Proteins co-purifying with OLLAS-tagged RNA polymerase II subunit RPB-9 from young adult Caenorhabditis elegans

RPB-9 is a small core subunit of RNA polymerase II, the enzyme that transcribes protein-coding genes and, in C. elegans, the short precursors of germline piRNAs. Worms carrying an OLLAS epitope tag on endogenous RPB-9 were grown to young adults and lysed whole, and the tagged protein was pulled down with an anti-OLLAS antibody. Untagged wild-type N2 worms put through the same pull-down serve as the background control.

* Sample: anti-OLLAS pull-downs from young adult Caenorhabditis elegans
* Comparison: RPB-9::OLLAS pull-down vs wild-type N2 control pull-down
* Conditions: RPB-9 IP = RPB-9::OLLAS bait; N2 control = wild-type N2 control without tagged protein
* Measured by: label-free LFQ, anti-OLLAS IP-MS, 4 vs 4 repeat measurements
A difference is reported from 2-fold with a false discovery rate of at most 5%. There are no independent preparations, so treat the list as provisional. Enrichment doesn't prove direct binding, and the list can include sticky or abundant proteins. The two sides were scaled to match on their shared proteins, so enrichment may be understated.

Of 616 proteins tested, 8 were enriched.

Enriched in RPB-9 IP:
gene	protein_id	protein_name	factor	consistent_replicates	q
rpb-2	Q10578	DNA-directed RNA polymerase II subunit RPB2	8.7×	4/4	2e-07
rpb-5	Q9N5K2	DNA-directed RNA polymerases I, II, and III subunit RPABC1	5.4×	4/4	2e-06
ama-1	P16356	DNA-directed RNA polymerase II subunit RPB1	4×	4/4	0.0002
emb-5	P34703	Suppressor of Ty 6 homolog	3.6×	4/4	0.0002
spt-5	Q21338	Transcription elongation factor SPT5	3.5×	4/4	0.0003
aly-3	Q21559	Protein ALY-3, isoform a	2.9×	4/4	0.005
nrd-1	O01864	Protein NRD-1	2.6×	4/4	0.0007

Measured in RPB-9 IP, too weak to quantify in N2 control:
gene_name	protein_id	name	replicates_detected
rpb-9	Q965S0	DNA-directed RNA polymerase II subunit rpb-9	4/4

The bait brings down other RNA polymerase II subunits, including the two largest, RPB1 (AMA-1) and RPB2, and the shared subunit RPABC1, together with the elongation factors SPT5 and the SPT6 homolog EMB-5. NRD-1, related to the yeast termination factor Nrd1, and the mRNA export adaptor ALY-3 also co-purify. The replicates are repeated pull-downs from pooled whole-animal lysate, so they capture technical rather than biological variation.